## Actin related protein 1A (ACTR1A), Bos taurus

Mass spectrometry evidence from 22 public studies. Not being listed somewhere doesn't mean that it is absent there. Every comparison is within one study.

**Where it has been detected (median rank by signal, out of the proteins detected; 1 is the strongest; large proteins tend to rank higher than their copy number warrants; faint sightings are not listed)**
• granulosa cells | no. 280 of 4100 (1 study)
• anterior pituitary | no. 310 of 3800 (1 study)
• cerebral cortex | no. 280 of 1200 (1 study)
• arcuate nucleus | no. 530 of 4300 (1 study)
• milk somatic cells | no. 380 of 1500 (1 study)
• endometrial epithelial cells | no. 430 of 1700 (1 study)
• 8-12 cell embryo | no. 430 of 1600 (1 study)
• rumen epithelium | no. 620 of 3000 (1 study)
• kidney | no. 820 of 5200 (1 study)
• myoblasts | no. 800 of 4800 (1 study)
• 4-6 cell embryo | no. 570 of 1600 (1 study)
• corpus luteum | no. 620 of 1700 (1 study)
• submandibular gland | no. 1000 of 3100 (1 study)
• blastocyst | no. 870 of 2200 (2 studies, 840 to 910)
• embryo | no. 820 of 1700 (1 study)
• sperm | no. 940 of 1700 (3 studies, 740 to 1300)
• MDBK cells | no. 1600 of 3100 (1 study)
• MDBK cells (Bos taurus with Caprine alphaherpesvirus 1) | no. 1600 of 3100 (1 study)
• testis | no. 2300 of 4400 (1 study)

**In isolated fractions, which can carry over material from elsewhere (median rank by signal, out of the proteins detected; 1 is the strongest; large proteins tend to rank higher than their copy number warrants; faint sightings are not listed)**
• ovarian medulla, decellularized extracellular matrix | no. 310 of 2200 (1 study)
• lens cortex, insoluble fraction | no. 250 of 1200 (1 study)
• oviduct, decellularized extracellular matrix | no. 390 of 2500 (1 study)
• endometrium, decellularized extracellular matrix | no. 380 of 1900 (1 study)
• ovarian cortex, decellularized extracellular matrix | no. 410 of 1900 (1 study)
• seminal plasma, extracellular vesicles | no. 410 of 1800 (1 study)
• rod outer segments, membranes | no. 600 of 2900 (1 study)

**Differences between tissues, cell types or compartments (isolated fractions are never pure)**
• outer cortex region 1 vs outer cortex region 2 — insoluble fraction of lens cortex fiber cells from bovine lenses — 1.6x lower (n=4)
• outer cortex region 1 vs outer cortex region 2 — soluble fraction of lens cortex fiber cells from bovine lenses — 1.7x lower (n=4)
• outer cortex region 2 vs inner cortex — soluble fraction of lens cortex fiber cells from bovine lenses — 1.6x lower (n=4)